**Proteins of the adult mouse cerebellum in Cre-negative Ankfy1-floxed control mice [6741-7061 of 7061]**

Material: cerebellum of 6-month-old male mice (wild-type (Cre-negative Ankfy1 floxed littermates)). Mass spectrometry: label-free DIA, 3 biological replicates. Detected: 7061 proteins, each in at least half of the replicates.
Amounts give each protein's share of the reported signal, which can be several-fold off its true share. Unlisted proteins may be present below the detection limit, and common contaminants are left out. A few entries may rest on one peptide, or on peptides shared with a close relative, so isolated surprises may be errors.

gene	description	abundance (ppm)
Mon1b	Vacuolar fusion protein MON1 homolog B	1.1
Tia1	Cytotoxic granule associated RNA binding protein TIA1	1.1
Chlsn	Cholesin	1.1
Epb41l5	Band 4.1-like protein 5	1.1
Trim26	Tripartite motif-containing protein 26	1.1
St8sia3	Alpha-N-acetylneuraminate alpha-2,8-sialyltransferase ST8SIA3	1.1
Dhx57	Putative ATP-dependent RNA helicase DHX57	1.1
Golim4	Golgi integral membrane protein 4	1.1
Mvd	Diphosphomevalonate decarboxylase	1.1
Bmal1	Basic helix-loop-helix ARNT-like protein 1	1.1
Armcx1	Armadillo repeat-containing X-linked protein 1	1.1
Brix1	Ribosome biogenesis protein BRX1 homolog	1.1
Nrde2	Nuclear exosome regulator NRDE2	1.1
Unc45a	Protein unc-45 homolog A	1.1
Ralgps1	Ras-specific guanine nucleotide-releasing factor RalGPS1	1.1
Rnf213	E3 ubiquitin-protein ligase RNF213	1
Kif21b	Kinesin-like protein KIF21B	1
Ubr5	E3 ubiquitin-protein ligase UBR5	1
Lrtm2	Leucine-rich repeat and transmembrane domain-containing protein 2	1
Med28	Mediator of RNA polymerase II transcription subunit 28	1
Trafd1	TRAF-type zinc finger domain-containing protein 1	1
Esyt3	Extended synaptotagmin-3	1
Map2k5	Dual specificity mitogen-activated protein kinase kinase 5	1
Cdan1	Codanin-1	1
Sh2d5	SH2 domain-containing protein 5	1
Tyk2	Non-receptor tyrosine-protein kinase TYK2	1
Gda	Guanine deaminase	1
Polr3c	DNA-directed RNA polymerase III subunit RPC3	1
Yju2	Splicing factor YJU2	1
Kcnn2	Small conductance calcium-activated potassium channel protein 2	1
Hcls1	Hematopoietic lineage cell-specific protein	1
Alpg	Alkaline phosphatase, germ cell type	1
Mybpc3	Myosin-binding protein C, cardiac-type	1
Rusc1	AP-4 complex accessory subunit RUSC1	1
Utp11	Probable U3 small nucleolar RNA-associated protein 11	0.99
B3glct	Beta-1,3-glucosyltransferase	0.98
Zmym3	Zinc finger MYM-type protein 3	0.98
Wwc2	Protein WWC2	0.98
Tbl3	Transducin beta-like protein 3	0.98
Dcaf13	DDB1- and CUL4-associated factor 13	0.98
Aph1a	Gamma-secretase subunit APH-1A	0.98
Arhgef25	Rho guanine nucleotide exchange factor 25	0.98
Ap4b1	AP-4 complex subunit beta-1	0.98
Rnf187	E3 ubiquitin-protein ligase RNF187	0.97
Mical2	[F-actin]-monooxygenase MICAL2	0.97
Taf2	Transcription initiation factor TFIID subunit 2	0.97
Smpdl3b	Acid sphingomyelinase-like phosphodiesterase 3b	0.96
Map3k9	Mitogen-activated protein kinase kinase kinase 9	0.96
Wwc1	Protein KIBRA	0.96
Gpr25	Probable G-protein coupled receptor 25	0.95
Matn4	Matrilin-4	0.95
Stx2	Syntaxin-2	0.94
Anapc10	Anaphase-promoting complex subunit 10	0.93
Spty2d1	Protein SPT2 homolog	0.93
Mrgbp	MRG/MORF4L-binding protein	0.93
Mid2	Probable E3 ubiquitin-protein ligase MID2	0.92
Rnf112	RING finger protein 112	0.92
Efnb1	Ephrin-B1	0.92
Ptp4a3	Protein tyrosine phosphatase type IVA 3	0.92
Isg20l2	Interferon-stimulated 20 kDa exonuclease-like 2	0.92
Phactr3	Phosphatase and actin regulator 3	0.91
Nuak1	NUAK family SNF1-like kinase 1	0.91
Mtfmt	Methionyl-tRNA formyltransferase, mitochondrial	0.9
Zc3h10	Zinc finger CCCH domain-containing protein 10	0.9
Ces1c	Carboxylesterase 1C	0.9
Srfbp1	Serum response factor-binding protein 1	0.9
Tango6	Transport and Golgi organization protein 6 homolog	0.89
Lcp2	Lymphocyte cytosolic protein 2	0.89
Endou	Uridylate-specific endoribonuclease	0.88
Ppip5k2	Inositol hexakisphosphate and diphosphoinositol-pentakisphosphate kinase 2	0.88
Supt7l	STAGA complex 65 subunit gamma	0.88
Nckap1l	Nck-associated protein 1-like	0.88
Med27	Mediator of RNA polymerase II transcription subunit 27	0.88
Kmt2b	Histone-lysine N-methyltransferase 2B	0.88
Dnlz	DNL-type zinc finger protein	0.87
Dph2	2-(3-amino-3-carboxypropyl)histidine synthase subunit 2	0.87
Fbxo33	F-box only protein 33	0.86
Dnd1	Dead end protein homolog 1	0.86
Ston2	Stonin-2	0.86
Adam17	Disintegrin and metalloproteinase domain-containing protein 17	0.86
Irs1	Insulin receptor substrate 1	0.86
Kat5	Histone acetyltransferase KAT5	0.86
Nsd1	Histone-lysine N-methyltransferase, H3 lysine-36 specific	0.85
Med24	Mediator of RNA polymerase II transcription subunit 24	0.85
Znf536	Zinc finger protein 536	0.85
Tle4	Transducin-like enhancer protein 4	0.85
Rhobtb2	Rho-related BTB domain-containing protein 2	0.85
Ift81	Intraflagellar transport protein 81 homolog	0.84
Polr3gl	DNA-directed RNA polymerase III subunit RPC7-like	0.84
Trim41	E3 ubiquitin-protein ligase TRIM41	0.83
Disp2	Protein dispatched homolog 2	0.83
Paat	ATPase PAAT	0.83
Stox2	Storkhead-box protein 2	0.83
Cmc4	Cx9C motif-containing protein 4	0.82
Gtf2h2	General transcription factor IIH subunit 2	0.82
Nbn	Nibrin	0.82
Znrf1	E3 ubiquitin-protein ligase ZNRF1	0.82
Glt1d1	Glycosyltransferase 1 domain-containing protein 1	0.82
Q3U595	Synaptic plasticity regulator PANTS	0.82
Eif2ak4	eIF-2-alpha kinase GCN2	0.82
Fbxo44	F-box only protein 44	0.82
Tll1	Tolloid-like protein 1	0.82
Tmem87b	Transmembrane protein 87B	0.82
Tmem175	Endosomal/lysosomal proton channel TMEM175	0.82
Cep104	Centrosomal protein of 104 kDa	0.82
Tradd	Tumor necrosis factor receptor type 1-associated DEATH domain protein	0.81
Znf280d	Zinc finger protein 280D	0.81
Ccser1	Serine-rich coiled-coil domain-containing protein 1	0.81
Dnajc28	DnaJ homolog subfamily C member 28	0.81
Lrrc14	Leucine-rich repeat-containing protein 14	0.81
Zfand2b	AN1-type zinc finger protein 2B	0.8
Kctd3	BTB/POZ domain-containing protein KCTD3	0.8
Tubgcp5	Gamma-tubulin complex component 5	0.8
TCAIM	T-cell activation inhibitor, mitochondrial	0.79
Abcc1	Multidrug resistance-associated protein 1	0.79
Ipo8	Importin-8	0.79
Slc22a15	Solute carrier family 22 member 15	0.79
Q3TTL0	Uncharacterized protein C3orf38 homolog	0.78
Ids	Iduronate 2-sulfatase	0.78
Fcgr2	Low affinity immunoglobulin gamma Fc region receptor II	0.78
Pde4dip	Myomegalin	0.78
Ttll1	Polyglutamylase complex subunit TTLL1	0.78
Grm5	Metabotropic glutamate receptor 5	0.77
Gtpbp10	GTP-binding protein 10	0.77
Fam20b	Glycosaminoglycan xylosylkinase	0.77
Spns1	Protein spinster homolog 1	0.77
Asb1	Ankyrin repeat and SOCS box protein 1	0.77
Nol6	Nucleolar protein 6	0.76
Igsf3	Immunoglobulin superfamily member 3	0.76
Tmeff1	Tomoregulin-1	0.76
Ing1	Inhibitor of growth protein 1	0.75
Slc15a2	Solute carrier family 15 member 2	0.75
Cox4i2	Cytochrome c oxidase subunit 4 isoform 2, mitochondrial	0.74
Cgnl1	Cingulin-like protein 1	0.74
Ccndbp1	Cyclin-D1-binding protein 1	0.74
Rasgrp2	RAS guanyl-releasing protein 2	0.74
Polrmt	DNA-directed RNA polymerase, mitochondrial	0.74
Olig1	Oligodendrocyte transcription factor 1	0.73
Pcnx1	Pecanex-like protein 1	0.73
Samd1	Sterile alpha motif domain-containing protein 1	0.72
Slc39a1	Zinc transporter ZIP1	0.72
Cep97	Centrosomal protein of 97 kDa	0.72
Gpsm2	G-protein-signaling modulator 2	0.72
Cep250	Centrosome-associated protein CEP250	0.72
Chdh	Choline dehydrogenase, mitochondrial	0.71
Nrsn1	Neurensin-1	0.71
Dcx	Neuronal migration protein doublecortin	0.71
Lrrc1	Leucine-rich repeat-containing protein 1	0.71
Ada	Adenosine deaminase	0.7
Trim65	E3 ubiquitin-protein ligase TRIM65	0.7
Med12	Mediator of RNA polymerase II transcription subunit 12	0.7
Tut4	Terminal uridylyltransferase 4	0.7
Q8BP99	UPF0500 protein C1orf216 homolog	0.7
Trip6	Thyroid receptor-interacting protein 6	0.7
Plekhg5	Pleckstrin homology domain-containing family G member 5	0.69
Rasgrf2	Ras-specific guanine nucleotide-releasing factor 2	0.69
Bbs2	BBSome complex member BBS2	0.68
Tmeff2	Tomoregulin-2	0.67
Relt	Tumor necrosis factor receptor superfamily member 19L	0.66
Pde3a	cGMP-inhibited 3',5'-cyclic phosphodiesterase 3A	0.66
Ddx59	Probable ATP-dependent RNA helicase DDX59	0.66
Lcat	Phosphatidylcholine-sterol acyltransferase	0.66
Thumpd2	U6 snRNA (guanine-N(2))-methyltransferase THUMPD2	0.66
Apbb3	Amyloid-beta A4 precursor protein-binding family B member 3	0.66
Pdzd11	PDZ domain-containing protein 11	0.65
Xpr1	Solute carrier family 53 member 1	0.65
Mreg	Melanoregulin	0.64
Sirt4	NAD-dependent protein lipoamidase sirtuin-4, mitochondrial	0.64
Rpp25	Ribonuclease P protein subunit p25	0.64
Nek1	Serine/threonine-protein kinase Nek1	0.64
Smim19	Small integral membrane protein 19	0.64
Ccnk	Cyclin-K	0.63
Lrrc8d	Volume-regulated anion channel subunit LRRC8D	0.63
Cyp2a4	Cytochrome P450 2A4	0.63
Dera	Deoxyribose-phosphate aldolase	0.63
Myom1	Myomesin-1	0.62
Slain2	SLAIN motif-containing protein 2	0.62
Ing5	Inhibitor of growth protein 5	0.61
Rbm19	Probable RNA-binding protein 19	0.61
Ofd1	Centriole and centriolar satellite protein OFD1	0.61
Ppp1r3g	Protein phosphatase 1 regulatory subunit 3G	0.61
Mtrf1l	Peptide chain release factor 1-like, mitochondrial	0.6
Slc36a1	Proton-coupled amino acid transporter 1	0.6
Nbr1	Next to BRCA1 gene 1 protein	0.6
Ppp1r16a	Protein phosphatase 1 regulatory subunit 16A	0.59
Tprn	Taperin	0.59
Unc13d	Protein unc-13 homolog D	0.59
Slfn5	Schlafen family member 5	0.59
Leprot	Leptin receptor gene-related protein	0.59
Micu2	Calcium uptake protein 2, mitochondrial	0.58
Naf1	H/ACA ribonucleoprotein complex non-core subunit NAF1	0.58
Ifit2	Interferon-induced protein with tetratricopeptide repeats 2	0.58
Jph1	Junctophilin-1	0.58
Maneal	Glycoprotein endo-alpha-1,2-mannosidase-like protein	0.58
Lmbr1	Limb region 1 protein	0.57
Iqgap2	Ras GTPase-activating-like protein IQGAP2	0.57
Prkd2	Serine/threonine-protein kinase D2	0.56
Serpinc1	Antithrombin-III	0.56
Pigb	GPI alpha-1,2-mannosyltransferase 3	0.56
Zdhhc21	Palmitoyltransferase ZDHHC21	0.55
Trim35	E3 ubiquitin-protein ligase TRIM35	0.55
Sdk2	Protein sidekick-2	0.55
Pgam2	Phosphoglycerate mutase 2	0.55
Bnip3l	BCL2/adenovirus E1B 19 kDa protein-interacting protein 3-like	0.55
Tapbp	Tapasin	0.55
Nfkbib	NF-kappa-B inhibitor beta	0.55
Prickle1	Prickle-like protein 1	0.55
Coch	Cochlin	0.55
Dync2i1	Cytoplasmic dynein 2 intermediate chain 1	0.54
Sorbs3	Vinexin	0.54
C3	Complement C3	0.54
Megf9	Multiple epidermal growth factor-like domains protein 9	0.53
Rragd	Ras-related GTP-binding protein D	0.53
Plppr3	Phospholipid phosphatase-related protein type 3	0.52
Xkr4	XK-related protein 4	0.51
Timm22	Mitochondrial import inner membrane translocase subunit Tim22	0.5
Chd6	Chromodomain-helicase-DNA-binding protein 6	0.5
Notch1	Neurogenic locus notch homolog protein 1	0.5
Tenm3	Teneurin-3	0.49
Pid1	PTB-containing, cubilin and LRP1-interacting protein	0.49
Rab3b	Ras-related protein Rab-3B	0.49
Cemip	Cell migration-inducing and hyaluronan-binding protein	0.49
Phf14	PHD finger protein 14	0.49
Nol9	Polynucleotide 5'-hydroxyl-kinase NOL9	0.49
Sde2	Splicing regulator SDE2	0.48
Zfp28	Zinc finger protein 28	0.48
Ica1l	Islet cell autoantigen 1-like protein	0.47
Rhoq	Rho-related GTP-binding protein RhoQ	0.47
Nop9	Nucleolar protein 9	0.47
Crtc3	CREB-regulated transcription coactivator 3	0.46
Rrn3	RNA polymerase I-specific transcription initiation factor RRN3	0.46
Znf106	Zinc finger protein 106	0.46
Dohh	Deoxyhypusine hydroxylase	0.46
Ift122	Intraflagellar transport protein 122 homolog	0.45
Mtg1	Mitochondrial ribosome-associated GTPase 1	0.45
Kdm5b	Lysine-specific demethylase 5B	0.45
Rapgef5	Rap guanine nucleotide exchange factor 5	0.45
Dynlt1	Dynein light chain Tctex-type 1	0.45
Tfap2a	Transcription factor AP-2-alpha	0.44
Cntnap5a	Contactin-associated protein like 5-1	0.44
Rhobtb3	Rho-related BTB domain-containing protein 3	0.44
Rps6ka2	Ribosomal protein S6 kinase alpha-2	0.43
Ccdc85a	Coiled-coil domain-containing protein 85A	0.42
Cenpc	Centromere protein C	0.42
Cers1	Ceramide synthase 1	0.42
Aar2	Protein AAR2 homolog	0.42
Cdh8	Cadherin-8	0.41
Pou3f3	POU domain, class 3, transcription factor 3	0.41
Jak2	Tyrosine-protein kinase JAK2	0.41
Cep135	Centrosomal protein of 135 kDa	0.41
Cwf19l2	CWF19-like protein 2	0.4
Znf143	Zinc finger protein 143	0.4
Prkd1	Serine/threonine-protein kinase D1	0.39
Brwd1	Bromodomain and WD repeat-containing protein 1	0.39
Ppm1m	Protein phosphatase 1M	0.39
Cntnap5b	Contactin-associated protein like 5-2	0.38
Aif1	Allograft inflammatory factor 1	0.38
Ankrd52	Serine/threonine-protein phosphatase 6 regulatory ankyrin repeat subunit C	0.38
Kctd1	BTB/POZ domain-containing protein KCTD1	0.38
Pde1a	Dual specificity calcium/calmodulin-dependent 3',5'-cyclic nucleotide phosphodiesterase 1A	0.37
Rnf115	E3 ubiquitin-protein ligase RNF115	0.37
Ift46	Intraflagellar transport protein 46 homolog	0.37
Arl14ep	ARL14 effector protein	0.36
Cdk20	Cyclin-dependent kinase 20	0.36
Fbxo27	F-box only protein 27	0.35
Rrad	GTP-binding protein RAD	0.34
Kcnq4	Potassium voltage-gated channel subfamily KQT member 4	0.34
Ctu1	Cytoplasmic tRNA 2-thiolation protein 1	0.33
Kmt2e	Inactive histone-lysine N-methyltransferase 2E	0.33
Josd1	Josephin-1	0.33
Pde8b	High affinity cAMP-specific and IBMX-insensitive 3',5'-cyclic phosphodiesterase 8B	0.33
Ssh2	Protein phosphatase Slingshot homolog 2	0.33
Eif2ak3	Eukaryotic translation initiation factor 2-alpha kinase 3	0.32
Arnt2	Aryl hydrocarbon receptor nuclear translocator 2	0.31
Nopchap1	NOP protein chaperone 1	0.31
Ankrd27	Ankyrin repeat domain-containing protein 27	0.3
Tap1	Antigen peptide transporter 1	0.3
Ccdc9b	Coiled-coil domain-containing protein 9B	0.29
Rnf157	E3 ubiquitin ligase Rnf157	0.28
Arrdc1	Arrestin domain-containing protein 1	0.28
Rlim	E3 ubiquitin-protein ligase RLIM	0.28
Ppan	Suppressor of SWI4 1 homolog	0.28
Utp15	U3 small nucleolar RNA-associated protein 15 homolog	0.28
Plscr4	Phospholipid scramblase 4	0.27
Aga	N(4)-(beta-N-acetylglucosaminyl)-L-asparaginase	0.27
Gps2	G protein pathway suppressor 2	0.27
Dcaf10	DDB1- and CUL4-associated factor 10	0.27
Sgf29	SAGA-associated factor 29	0.26
Idua	Alpha-L-iduronidase	0.26
Nmnat3	Nicotinamide/nicotinic acid mononucleotide adenylyltransferase 3	0.25
Atp9b	Probable phospholipid-transporting ATPase IIB	0.25
Gh1	Somatotropin	0.25
Pawr	PRKC apoptosis WT1 regulator protein	0.23
Ighmbp2	DNA-binding protein SMUBP-2	0.23
Nfx1	Transcriptional repressor NF-X1	0.23
Wdr76	WD repeat-containing protein 76	0.23
Flvcr2	Choline/ethanolamine transporter FLVCR2	0.22
Abcc5	ATP-binding cassette sub-family C member 5	0.22
Rad9a	Cell cycle checkpoint control protein RAD9A	0.22
Zfp3	Zinc finger protein 3	0.22
Foxred2	FAD-dependent oxidoreductase domain-containing protein 2	0.22
Extl3	Exostosin-like 3	0.22
Mrpl14	Large ribosomal subunit protein uL14m	0.21
Slco1c1	Solute carrier organic anion transporter family member 1C1	0.21
Znf318	Zinc finger protein 318	0.21
Higd2a	HIG1 domain family member 2A	0.21
Rfx5	DNA-binding protein Rfx5	0.2
Egr1	Early growth response protein 1	0.2
Dock6	Dedicator of cytokinesis protein 6	0.2
Sesn1	Sestrin-1	0.19
H2-T23	H-2 class I histocompatibility antigen, D-37 alpha chain	0.18
Shb	SH2 domain-containing adapter protein B	0.18
Casp7	Caspase-7	0.16
Mdm4	Protein Mdm4	0.16
MNCb-2990	Uncharacterized protein C14orf119 homolog	0.15
Eya3	Protein phosphatase EYA3	0.14
Fmod	Fibromodulin	0.13
Zfx	Zinc finger X-chromosomal protein	0.096
Zfp2	Zinc finger protein ZFP2	0.096
Spred3	Sprouty-related, EVH1 domain-containing protein 3	0.095
Tnfsf9	Tumor necrosis factor ligand superfamily member 9	0.067